## Synaptic membrane proteome of the male mouse prefrontal cortex (rows 1–127 of 3054)

Synaptic junction membranes were enriched from the prefrontal cortex of 6-week-old male C57BL/6J mice. The method used hypotonic lysis and sucrose step-gradient ultracentrifugation, and each sample pooled material from several animals. Proteins were quantified by label-free data-independent mass spectrometry, with molar amounts estimated from the three most intense peptides.

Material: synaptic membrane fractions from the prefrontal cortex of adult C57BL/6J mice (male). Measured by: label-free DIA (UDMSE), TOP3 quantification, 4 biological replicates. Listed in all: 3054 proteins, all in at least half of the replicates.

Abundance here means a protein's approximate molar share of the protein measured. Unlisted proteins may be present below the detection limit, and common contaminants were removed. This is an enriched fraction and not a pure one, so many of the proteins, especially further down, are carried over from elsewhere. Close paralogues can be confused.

{"Rank": 1, "Gene": "Atp5f1a", "Protein id": "Q03265", "Protein": "ATP synthase F(1) complex subunit alpha, mitochondrial", "Abundance (%)": 0.44}
{"Rank": 2, "Gene": "Atp5f1b", "Protein id": "P56480", "Protein": "ATP synthase F(1) complex catalytic subunit beta, mitochondrial", "Abundance (%)": 0.38}
{"Rank": 3, "Gene": "Camk2a", "Protein id": "P11798", "Protein": "Calcium/calmodulin-dependent protein kinase type II subunit alpha", "Abundance (%)": 0.36}
{"Rank": 4, "Gene": "Atp1a3", "Protein id": "Q6PIC6", "Protein": "Sodium/potassium-transporting ATPase subunit alpha-3", "Abundance (%)": 0.34}
{"Rank": 5, "Gene": "Mdh2", "Protein id": "P08249", "Protein": "Malate dehydrogenase, mitochondrial", "Abundance (%)": 0.33}
{"Rank": 6, "Gene": "Uqcrc1", "Protein id": "Q9CZ13", "Protein": "Cytochrome b-c1 complex subunit 1, mitochondrial", "Abundance (%)": 0.33}
{"Rank": 7, "Gene": "Vdac1", "Protein id": "Q60932", "Protein": "Non-selective voltage-gated ion channel VDAC1", "Abundance (%)": 0.32}
{"Rank": 8, "Gene": "Plp1", "Protein id": "P60202", "Protein": "Myelin proteolipid protein", "Abundance (%)": 0.32}
{"Rank": 9, "Gene": "Atp5f1c", "Protein id": "Q91VR2", "Protein": "ATP synthase F(1) complex subunit gamma, mitochondrial", "Abundance (%)": 0.32}
{"Rank": 10, "Gene": "Hk1", "Protein id": "P17710", "Protein": "Hexokinase-1", "Abundance (%)": 0.31}
{"Rank": 11, "Gene": "Aco2", "Protein id": "Q99KI0", "Protein": "Aconitate hydratase, mitochondrial", "Abundance (%)": 0.31}
{"Rank": 12, "Gene": "Stxbp1", "Protein id": "O08599", "Protein": "Syntaxin-binding protein 1", "Abundance (%)": 0.3}
{"Rank": 13, "Gene": "Basp1", "Protein id": "Q91XV3", "Protein": "Brain acid soluble protein 1", "Abundance (%)": 0.3}
{"Rank": 14, "Gene": "Atp1b1", "Protein id": "P14094", "Protein": "Sodium/potassium-transporting ATPase subunit beta-1", "Abundance (%)": 0.3}
{"Rank": 15, "Gene": "Slc25a4", "Protein id": "P48962", "Protein": "ADP/ATP translocase 1", "Abundance (%)": 0.3}
{"Rank": 16, "Gene": "Vdac2", "Protein id": "Q60930", "Protein": "Non-selective voltage-gated ion channel VDAC2", "Abundance (%)": 0.29}
{"Rank": 17, "Gene": "Cox4i1", "Protein id": "P19783", "Protein": "Cytochrome c oxidase subunit 4 isoform 1, mitochondrial", "Abundance (%)": 0.29}
{"Rank": 18, "Gene": "Gnao1", "Protein id": "P18872", "Protein": "Guanine nucleotide-binding protein G(o) subunit alpha", "Abundance (%)": 0.29}
{"Rank": 19, "Gene": "Slc1a2", "Protein id": "P43006", "Protein": "Excitatory amino acid transporter 2", "Abundance (%)": 0.29}
{"Rank": 20, "Gene": "Hspd1", "Protein id": "P63038", "Protein": "60 kDa heat shock protein, mitochondrial", "Abundance (%)": 0.29}
{"Rank": 21, "Gene": "Aldoa", "Protein id": "P05064", "Protein": "Fructose-bisphosphate aldolase A", "Abundance (%)": 0.28}
{"Rank": 22, "Gene": "Hspa8", "Protein id": "P63017", "Protein": "Heat shock cognate 71 kDa protein", "Abundance (%)": 0.27}
{"Rank": 23, "Gene": "Tuba4a", "Protein id": "P68368", "Protein": "Tubulin alpha-4A chain", "Abundance (%)": 0.27}
{"Rank": 24, "Gene": "Cox6c", "Protein id": "Q9CPQ1", "Protein": "Cytochrome c oxidase subunit 6C", "Abundance (%)": 0.27}
{"Rank": 25, "Gene": "Got2", "Protein id": "P05202", "Protein": "Aspartate aminotransferase, mitochondrial", "Abundance (%)": 0.27}
{"Rank": 26, "Gene": "Ckmt1", "Protein id": "P30275", "Protein": "Creatine kinase U-type, mitochondrial", "Abundance (%)": 0.26}
{"Rank": 27, "Gene": "Actb", "Protein id": "P60710", "Protein": "Actin, cytoplasmic 1", "Abundance (%)": 0.26}
{"Rank": 28, "Gene": "Atp1a1", "Protein id": "Q8VDN2", "Protein": "Sodium/potassium-transporting ATPase subunit alpha-1", "Abundance (%)": 0.26}
{"Rank": 29, "Gene": "Cs", "Protein id": "Q9CZU6", "Protein": "Citrate synthase, mitochondrial", "Abundance (%)": 0.26}
{"Rank": 30, "Gene": "Slc25a3", "Protein id": "Q8VEM8", "Protein": "Solute carrier family 25 member 3", "Abundance (%)": 0.25}
{"Rank": 31, "Gene": "Slc25a22", "Protein id": "Q9D6M3", "Protein": "Mitochondrial glutamate carrier 1", "Abundance (%)": 0.25}
{"Rank": 32, "Gene": "Ndufs1", "Protein id": "Q91VD9", "Protein": "NADH-ubiquinone oxidoreductase 75 kDa subunit, mitochondrial", "Abundance (%)": 0.25}
{"Rank": 33, "Gene": "Uqcrc2", "Protein id": "Q9DB77", "Protein": "Cytochrome b-c1 complex subunit 2, mitochondrial", "Abundance (%)": 0.24}
{"Rank": 34, "Gene": "Camk2b", "Protein id": "P28652", "Protein": "Calcium/calmodulin-dependent protein kinase type II subunit beta", "Abundance (%)": 0.24}
{"Rank": 35, "Gene": "Cyc1", "Protein id": "Q9D0M3", "Protein": "Cytochrome c1, heme protein, mitochondrial", "Abundance (%)": 0.24}
{"Rank": 36, "Gene": "Atp5pb", "Protein id": "Q9CQQ7", "Protein": "ATP synthase peripheral stalk subunit b, mitochondrial", "Abundance (%)": 0.24}
{"Rank": 37, "Gene": "Gnb1", "Protein id": "P62874", "Protein": "Guanine nucleotide-binding protein G(I)/G(S)/G(T) subunit beta-1", "Abundance (%)": 0.23}
{"Rank": 38, "Gene": "Idh3a", "Protein id": "Q9D6R2", "Protein": "Isocitrate dehydrogenase [NAD] subunit alpha, mitochondrial", "Abundance (%)": 0.23}
{"Rank": 39, "Gene": "Dld", "Protein id": "O08749", "Protein": "Dihydrolipoyl dehydrogenase, mitochondrial", "Abundance (%)": 0.23}
{"Rank": 40, "Gene": "Sptan1", "Protein id": "P16546", "Protein": "Spectrin alpha chain, non-erythrocytic 1", "Abundance (%)": 0.23}
{"Rank": 41, "Gene": "Mbp", "Protein id": "P04370", "Protein": "Myelin basic protein", "Abundance (%)": 0.23}
{"Rank": 42, "Gene": "Syn1", "Protein id": "O88935", "Protein": "Synapsin-1", "Abundance (%)": 0.23}
{"Rank": 43, "Gene": "Nptn", "Protein id": "P97300", "Protein": "Neuroplastin", "Abundance (%)": 0.23}
{"Rank": 44, "Gene": "Atp5po", "Protein id": "Q9DB20", "Protein": "ATP synthase peripheral stalk subunit OSCP, mitochondrial", "Abundance (%)": 0.23}
{"Rank": 45, "Gene": "Sptbn1", "Protein id": "Q62261", "Protein": "Spectrin beta chain, non-erythrocytic 1", "Abundance (%)": 0.23}
{"Rank": 46, "Gene": "Pdhb", "Protein id": "Q9D051", "Protein": "Pyruvate dehydrogenase E1 component subunit beta, mitochondrial", "Abundance (%)": 0.22}
{"Rank": 47, "Gene": "Slc25a5", "Protein id": "P51881", "Protein": "ADP/ATP translocase 2", "Abundance (%)": 0.22}
{"Rank": 48, "Gene": "Atp2b2", "Protein id": "Q9R0K7", "Protein": "Plasma membrane calcium-transporting ATPase 2", "Abundance (%)": 0.22}
{"Rank": 49, "Gene": "Vdac3", "Protein id": "Q60931", "Protein": "Non-selective voltage-gated ion channel VDAC3", "Abundance (%)": 0.22}
{"Rank": 50, "Gene": "Immt", "Protein id": "Q8CAQ8", "Protein": "MICOS complex subunit Mic60", "Abundance (%)": 0.22}
{"Rank": 51, "Gene": "Dpysl2", "Protein id": "O08553", "Protein": "Dihydropyrimidinase-related protein 2", "Abundance (%)": 0.22}
{"Rank": 52, "Gene": "Acat1", "Protein id": "Q8QZT1", "Protein": "Acetyl-CoA acetyltransferase, mitochondrial", "Abundance (%)": 0.22}
{"Rank": 53, "Gene": "Oxct1", "Protein id": "Q9D0K2", "Protein": "Succinyl-CoA:3-ketoacid coenzyme A transferase 1, mitochondrial", "Abundance (%)": 0.22}
{"Rank": 54, "Gene": "Cox5b", "Protein id": "P19536", "Protein": "Cytochrome c oxidase subunit 5B, mitochondrial", "Abundance (%)": 0.22}
{"Rank": 55, "Gene": "Gapdh", "Protein id": "P16858", "Protein": "Glyceraldehyde-3-phosphate dehydrogenase", "Abundance (%)": 0.22}
{"Rank": 56, "Gene": "Pdha1", "Protein id": "P35486", "Protein": "Pyruvate dehydrogenase E1 component subunit alpha, somatic form, mitochondrial", "Abundance (%)": 0.21}
{"Rank": 57, "Gene": "Sfxn3", "Protein id": "Q91V61", "Protein": "Sideroflexin-3", "Abundance (%)": 0.21}
{"Rank": 58, "Gene": "Atp6v1a", "Protein id": "P50516", "Protein": "V-type proton ATPase catalytic subunit A", "Abundance (%)": 0.21}
{"Rank": 59, "Gene": "Syt1", "Protein id": "P46096", "Protein": "Synaptotagmin-1", "Abundance (%)": 0.21}
{"Rank": 60, "Gene": "Rab3a", "Protein id": "P63011", "Protein": "Ras-related protein Rab-3A", "Abundance (%)": 0.21}
{"Rank": 61, "Gene": "Snap25", "Protein id": "P60879", "Protein": "Synaptosomal-associated protein 25", "Abundance (%)": 0.21}
{"Rank": 62, "Gene": "Atp5f1d", "Protein id": "Q9D3D9", "Protein": "ATP synthase F(1) complex subunit delta, mitochondrial", "Abundance (%)": 0.2}
{"Rank": 63, "Gene": "Glud1", "Protein id": "P26443", "Protein": "Glutamate dehydrogenase 1, mitochondrial", "Abundance (%)": 0.2}
{"Rank": 64, "Gene": "Dnm1", "Protein id": "P39053", "Protein": "Dynamin-1", "Abundance (%)": 0.2}
{"Rank": 65, "Gene": "Ndufs2", "Protein id": "Q91WD5", "Protein": "NADH dehydrogenase [ubiquinone] iron-sulfur protein 2, mitochondrial", "Abundance (%)": 0.2}
{"Rank": 66, "Gene": "Gpm6a", "Protein id": "P35802", "Protein": "Neuronal membrane glycoprotein M6-a", "Abundance (%)": 0.2}
{"Rank": 67, "Gene": "Atp1a2", "Protein id": "Q6PIE5", "Protein": "Sodium/potassium-transporting ATPase subunit alpha-2", "Abundance (%)": 0.2}
{"Rank": 68, "Gene": "Sdha", "Protein id": "Q8K2B3", "Protein": "Succinate dehydrogenase [ubiquinone] flavoprotein subunit, mitochondrial", "Abundance (%)": 0.2}
{"Rank": 69, "Gene": "Gpd2", "Protein id": "Q64521", "Protein": "Glycerol-3-phosphate dehydrogenase, mitochondrial", "Abundance (%)": 0.2}
{"Rank": 70, "Gene": "Slc25a12", "Protein id": "Q8BH59", "Protein": "Electrogenic aspartate/glutamate antiporter SLC25A12, mitochondrial", "Abundance (%)": 0.2}
{"Rank": 71, "Gene": "Atp2b1", "Protein id": "G5E829", "Protein": "Plasma membrane calcium-transporting ATPase 1", "Abundance (%)": 0.2}
{"Rank": 72, "Gene": "Phb2", "Protein id": "O35129", "Protein": "Prohibitin-2", "Abundance (%)": 0.2}
{"Rank": 73, "Gene": "Ndufv1", "Protein id": "Q91YT0", "Protein": "NADH dehydrogenase [ubiquinone] flavoprotein 1, mitochondrial", "Abundance (%)": 0.2}
{"Rank": 74, "Gene": "Ndufs8", "Protein id": "Q8K3J1", "Protein": "NADH dehydrogenase [ubiquinone] iron-sulfur protein 8, mitochondrial", "Abundance (%)": 0.2}
{"Rank": 75, "Gene": "Ywhaz", "Protein id": "P63101", "Protein": "14-3-3 protein zeta/delta", "Abundance (%)": 0.2}
{"Rank": 76, "Gene": "Uqcrfs1", "Protein id": "Q9CR68", "Protein": "Cytochrome b-c1 complex subunit Rieske, mitochondrial", "Abundance (%)": 0.2}
{"Rank": 77, "Gene": "Dlat", "Protein id": "Q8BMF4", "Protein": "Dihydrolipoyllysine-residue acetyltransferase component of pyruvate dehydrogenase complex, mitochondrial", "Abundance (%)": 0.19}
{"Rank": 78, "Gene": "Atp5pd", "Protein id": "Q9DCX2", "Protein": "ATP synthase peripheral stalk subunit d, mitochondrial", "Abundance (%)": 0.19}
{"Rank": 79, "Gene": "Mtco2", "Protein id": "P00405", "Protein": "Cytochrome c oxidase subunit 2", "Abundance (%)": 0.19}
{"Rank": 80, "Gene": "Fsip2", "Protein id": "A2ARZ3", "Protein": "Fibrous sheath-interacting protein 2", "Abundance (%)": 0.19}
{"Rank": 81, "Gene": "Nsf", "Protein id": "P46460", "Protein": "Vesicle-fusing ATPase", "Abundance (%)": 0.19}
{"Rank": 82, "Gene": "Sucla2", "Protein id": "Q9Z2I9", "Protein": "Succinate--CoA ligase [ADP-forming] subunit beta, mitochondrial", "Abundance (%)": 0.19}
{"Rank": 83, "Gene": "Dlg4", "Protein id": "Q62108", "Protein": "Disks large homolog 4", "Abundance (%)": 0.19}
{"Rank": 84, "Gene": "Tomm70", "Protein id": "Q9CZW5", "Protein": "Mitochondrial import receptor subunit TOM70", "Abundance (%)": 0.19}
{"Rank": 85, "Gene": "Calm1", "Protein id": "P0DP26", "Protein": "Calmodulin-1", "Abundance (%)": 0.19}
{"Rank": 86, "Gene": "Ndufa4", "Protein id": "Q62425", "Protein": "Cytochrome c oxidase subunit NDUFA4", "Abundance (%)": 0.18}
{"Rank": 87, "Gene": "Atp6v0a1", "Protein id": "Q9Z1G4", "Protein": "V-type proton ATPase 116 kDa subunit a 1", "Abundance (%)": 0.18}
{"Rank": 88, "Gene": "Cnp", "Protein id": "P16330", "Protein": "2',3'-cyclic-nucleotide 3'-phosphodiesterase", "Abundance (%)": 0.18}
{"Rank": 89, "Gene": "Srcin1", "Protein id": "Q9QWI6", "Protein": "SRC kinase signaling inhibitor 1", "Abundance (%)": 0.18}
{"Rank": 90, "Gene": "Atp2a2", "Protein id": "O55143", "Protein": "Sarcoplasmic/endoplasmic reticulum calcium ATPase 2", "Abundance (%)": 0.18}
{"Rank": 91, "Gene": "Idh3g", "Protein id": "P70404", "Protein": "Isocitrate dehydrogenase [NAD] subunit gamma 1, mitochondrial", "Abundance (%)": 0.18}
{"Rank": 92, "Gene": "Cend1", "Protein id": "Q9JKC6", "Protein": "Cell cycle exit and neuronal differentiation protein 1", "Abundance (%)": 0.18}
{"Rank": 93, "Gene": "Ndufb8", "Protein id": "Q9D6J5", "Protein": "NADH dehydrogenase [ubiquinone] 1 beta subcomplex subunit 8, mitochondrial", "Abundance (%)": 0.18}
{"Rank": 94, "Gene": "Mtch2", "Protein id": "Q791V5", "Protein": "Mitochondrial carrier homolog 2", "Abundance (%)": 0.18}
{"Rank": 95, "Gene": "Stx1b", "Protein id": "P61264", "Protein": "Syntaxin-1B", "Abundance (%)": 0.18}
{"Rank": 96, "Gene": "Cntn1", "Protein id": "P12960", "Protein": "Contactin-1", "Abundance (%)": 0.18}
{"Rank": 97, "Gene": "Thy1", "Protein id": "P01831", "Protein": "Thy-1 membrane glycoprotein", "Abundance (%)": 0.18}
{"Rank": 98, "Gene": "Gls", "Protein id": "D3Z7P3", "Protein": "Glutaminase kidney isoform, mitochondrial", "Abundance (%)": 0.18}
{"Rank": 99, "Gene": "Dlst", "Protein id": "Q9D2G2", "Protein": "Dihydrolipoyllysine-residue succinyltransferase component of 2-oxoglutarate dehydrogenase complex, mitochondrial", "Abundance (%)": 0.17}
{"Rank": 100, "Gene": "Atp6v1e1", "Protein id": "P50518", "Protein": "V-type proton ATPase subunit E 1", "Abundance (%)": 0.17}
{"Rank": 101, "Gene": "Pkm", "Protein id": "P52480", "Protein": "Pyruvate kinase PKM", "Abundance (%)": 0.17}
{"Rank": 102, "Gene": "Ywhae", "Protein id": "P62259", "Protein": "14-3-3 protein epsilon", "Abundance (%)": 0.17}
{"Rank": 103, "Gene": "Ndufa9", "Protein id": "Q9DC69", "Protein": "NADH dehydrogenase [ubiquinone] 1 alpha subcomplex subunit 9, mitochondrial", "Abundance (%)": 0.17}
{"Rank": 104, "Gene": "Syn2", "Protein id": "Q64332", "Protein": "Synapsin-2", "Abundance (%)": 0.17}
{"Rank": 105, "Gene": "Ndufv2", "Protein id": "Q9D6J6", "Protein": "NADH dehydrogenase [ubiquinone] flavoprotein 2, mitochondrial", "Abundance (%)": 0.17}
{"Rank": 106, "Gene": "Ndufs3", "Protein id": "Q9DCT2", "Protein": "NADH dehydrogenase [ubiquinone] iron-sulfur protein 3, mitochondrial", "Abundance (%)": 0.17}
{"Rank": 107, "Gene": "Syngap1", "Protein id": "F6SEU4", "Protein": "Ras/Rap GTPase-activating protein SynGAP", "Abundance (%)": 0.17}
{"Rank": 108, "Gene": "Tubb5", "Protein id": "P99024", "Protein": "Tubulin beta-5 chain", "Abundance (%)": 0.17}
{"Rank": 109, "Gene": "Tufm", "Protein id": "Q8BFR5", "Protein": "Elongation factor Tu, mitochondrial", "Abundance (%)": 0.17}
{"Rank": 110, "Gene": "Cycs", "Protein id": "P62897", "Protein": "Cytochrome c, somatic", "Abundance (%)": 0.17}
{"Rank": 111, "Gene": "Atp6v1b2", "Protein id": "P62814", "Protein": "V-type proton ATPase subunit B, brain isoform", "Abundance (%)": 0.17}
{"Rank": 112, "Gene": "Atp5mg", "Protein id": "Q9CPQ8", "Protein": "ATP synthase F(0) complex subunit g, mitochondrial", "Abundance (%)": 0.16}
{"Rank": 113, "Gene": "Opa1", "Protein id": "P58281", "Protein": "Dynamin-like GTPase OPA1, mitochondrial", "Abundance (%)": 0.16}
{"Rank": 114, "Gene": "Gpm6b", "Protein id": "P35803", "Protein": "Neuronal membrane glycoprotein M6-b", "Abundance (%)": 0.16}
{"Rank": 115, "Gene": "Nefm", "Protein id": "P08553", "Protein": "Neurofilament medium polypeptide", "Abundance (%)": 0.16}
{"Rank": 116, "Gene": "Ncam1", "Protein id": "P13595", "Protein": "Neural cell adhesion molecule 1", "Abundance (%)": 0.16}
{"Rank": 117, "Gene": "Ina", "Protein id": "P46660", "Protein": "Alpha-internexin", "Abundance (%)": 0.16}
{"Rank": 118, "Gene": "Eno1", "Protein id": "P17182", "Protein": "Alpha-enolase", "Abundance (%)": 0.16}
{"Rank": 119, "Gene": "Letm1", "Protein id": "Q9Z2I0", "Protein": "Mitochondrial proton/calcium exchanger protein", "Abundance (%)": 0.16}
{"Rank": 120, "Gene": "Baiap2", "Protein id": "Q8BKX1", "Protein": "BAR/IMD domain-containing adapter protein 2", "Abundance (%)": 0.16}
{"Rank": 121, "Gene": "Gnb2", "Protein id": "P62880", "Protein": "Guanine nucleotide-binding protein G(I)/G(S)/G(T) subunit beta-2", "Abundance (%)": 0.16}
{"Rank": 122, "Gene": "Ank2", "Protein id": "Q8C8R3", "Protein": "Ankyrin-2", "Abundance (%)": 0.16}
{"Rank": 123, "Gene": "Ckb", "Protein id": "Q04447", "Protein": "Creatine kinase B-type", "Abundance (%)": 0.16}
{"Rank": 124, "Gene": "Akap9", "Protein id": "Q70FJ1", "Protein": "A-kinase anchor protein 9", "Abundance (%)": 0.16}
{"Rank": 125, "Gene": "Slc1a3", "Protein id": "P56564", "Protein": "Excitatory amino acid transporter 1", "Abundance (%)": 0.16}
{"Rank": 126, "Gene": "Pgk1", "Protein id": "P09411", "Protein": "Phosphoglycerate kinase 1", "Abundance (%)": 0.15}
{"Rank": 127, "Gene": "Slc25a11", "Protein id": "Q9CR62", "Protein": "Mitochondrial 2-oxoglutarate/malate carrier protein", "Abundance (%)": 0.15}

CaMKII alpha and beta subunits rank among the most abundant proteins, as expected for forebrain excitatory postsynaptic densities. Mitochondrial respiratory-chain, ATP synthase and carrier proteins take up much of the top, so the preparation includes synaptic mitochondria. Myelin proteolipid protein and myelin basic protein are also prominent.